# Vitis vinifera VIT_04s0008g00820 K Homology domain-containing protein

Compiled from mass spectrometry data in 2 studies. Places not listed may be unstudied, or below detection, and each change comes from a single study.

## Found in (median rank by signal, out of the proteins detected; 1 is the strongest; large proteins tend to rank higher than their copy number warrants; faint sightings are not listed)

leaf petiole (Vitis vinifera with Grapevine red blotch virus); rank 330 of 4000 (1 study)
leaf petiole; rank 350 of 3900 (1 study)
berry mesocarp; rank 460 of 1400 (1 study)
leaf; rank 770 of 2900 (1 study)
leaf (Vitis vinifera with Grapevine red blotch virus); rank 960 of 3000 (1 study)
young leaf (Vitis vinifera with Grapevine red blotch virus); rank 1400 of 2400 (1 study)

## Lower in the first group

veraison vs pre-veraison, in berry mesocarp of Niagara Rosada grapevine: 1.9× (n=3)
post-veraison vs pre-veraison, in berry mesocarp of Niagara Rosada grapevine: 1.9× (n=3)